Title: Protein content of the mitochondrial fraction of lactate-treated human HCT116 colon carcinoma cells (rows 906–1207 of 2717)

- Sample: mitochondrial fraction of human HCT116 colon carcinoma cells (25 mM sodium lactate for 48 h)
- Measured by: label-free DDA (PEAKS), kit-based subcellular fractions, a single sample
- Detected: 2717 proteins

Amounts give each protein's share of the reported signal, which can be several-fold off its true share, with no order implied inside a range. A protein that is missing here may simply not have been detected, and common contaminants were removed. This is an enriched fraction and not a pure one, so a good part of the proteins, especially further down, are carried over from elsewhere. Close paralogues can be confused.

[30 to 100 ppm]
- AAAS
- ABCE1
- ACSL1
- ACTN1
- ADPGK
- AGPS
- AHCY
- AK4
- AKAP1
- ALDH1A3
- ALDH1B1
- AP2A1
- AP2M1
- API5
- APLP2
- APP
- ARF4
- ARL8A
- ARL8B
- ARPC1B
- ATIC
- ATP13A1
- ATP6V0D1
- ATP6V1A
- ATP6V1B2
- BAK1
- BAX
- BBC3
- BCL2L1
- BZW1
- CAP1
- CAPG
- CAPNS1
- CAPZA1
- CAPZB
- CAVIN1
- CBX3
- CCAR2
- CCDC90B
- CDH1
- CERS2
- CHERP
- CHORDC1
- CISD2
- COA6
- COPB1
- CPNE3
- CSNK2A1
- CSNK2B
- CYB5A
- DDRGK1
- DDX3X
- DDX46
- DDX6
- DNAJB11
- DPY19L1
- DSC2
- DSTN
- DYNC2H1
- DYNLL1
- ECH1
- EIF2S1
- EIF2S3
- EIF3D
- EIF3E
- EIF3F
- EIF3L
- EIF4A3
- EIF4G1
- EIF4G2
- EIF4H
- ELMOD2
- EPPK1
- ERAL1
- ERGIC1
- ERH
- ERLIN2
- ERMP1
- ESYT2
- ETFDH
- FAM210A
- FASTKD2
- FNDC3A
- FOXRED1
- FUNDC2
- GAA
- GALNT2
- GARS1
- GLIPR2
- GOLM1
- GTPBP10
- H1-0
- HDHD5
- HMGA2
- HMX3
- HNRNPUL1
- HS2ST1
- HSD17B11
- HSD17B7
- IARS2
- IFITM3
- IGF2BP3
- IKBIP
- ITGA6
- ITGAV
- ITGB5
- KIAA2013
- KIF4A
- KIF5B
- KITLG
- KPNA2
- KRAS
- LACTB
- LAMA5
- LAMB1
- LAMC1
- LAMTOR1
- LBR
- LSG1
- LUC7L2
- LYPLA2
- MACROD1
- MAGEB2
- MAGT1
- MARS1
- MCAT
- MCUB
- MFGE8
- MICU2
- MMGT1
- MPV17
- MRM3
- MRPL33
- MRPL34
- MRPL51
- MRPL57
- MRPS11
- MRPS12
- MRPS17
- MRPS2
- MRPS22
- MRPS25
- MRPS26
- MRPS5
- MRRF
- MRS2
- MTARC1
- MTARC2
- MUL1
- MYBBP1A
- MYH13
- NAT10
- NDUFAF4
- NDUFAF6
- NLRX1
- NOLC1
- NOP56
- NOP58
- NPC1
- NT5C3A
- NT5E
- NUDT21
- NUP155
- NUP35
- OAT
- OLA1
- OS9
- OSTC
- PALLD
- PARL
- PDIA5
- PGRMC2
- PIGBOS1
- PLP2
- PMPCA
- PMPCB
- POLG
- POLG2
- PPA1
- PPL
- PPP2CA
- PRC1
- PRDX4
- PREB
- PRKAR1A
- PRPF19
- PSIP1
- PSMD11
- PSMD7
- PTPMT1
- PTPRF
- PUF60
- PYCR2
- QARS1
- QSOX2
- RAB11B
- RAB35
- RAB5A
- RAB5B
- RAB8A
- RAC2
- RAE1
- RALA
- RANBP1
- RANBP2
- RANGAP1
- RAP1A
- RAP2B
- RARS1
- RBMX
- RFC4
- RHOF
- RNGTT
- RPA2
- RPA3
- RPL22
- RPL22L1
- RPL29
- RPL36AL
- RPL39
- RPL5
- RPS27
- RTCB
- S100A4
- SACM1L
- SAR1A
- SCAMP1
- SCFD1
- SDHC
- SEC11A
- SEC61G
- SEC62
- SEL1L
- SEPTIN2
- SEPTIN7
- SEPTIN9
- SF3B4
- SFN
- SFXN2
- SLC16A1
- SLC16A3
- SLC25A40
- SLC25A46
- SLC39A7
- SLC7A5
- SMIM12
- SNRPA1
- SNRPG
- SRP14
- SRP9
- SRRM2
- SRRT
- STK39
- STOM
- SUCLG1
- SUPV3L1
- SYNGR2
- TAF15
- TAMM41
- TARDBP
- TCERG1
- TCF25
- TFB2M
- TIMM10B
- TIMM13
- TIMM44
- TLN1
- TMCO1
- TMED5
- TMEM126B
- TMEM14C
- TMEM165
- TMEM177
- TMEM205
- TMEM214
- TMEM256
- TMPO
- TNPO1
- TPP1
- TPT1
- TRA2B
- TRIM25
- TRIP6
- TTLL12
- TUBB3
- TUBB4B
- TUBB6
- TWNK
- TXNDC5
- UBA52
- UBE2D3
- UBE2G2
- UBE2N
- UBTF
- UFL1
- USP30
- VAMP3
- VASP
- VAT1
- VMP1
- WLS
- YWHAH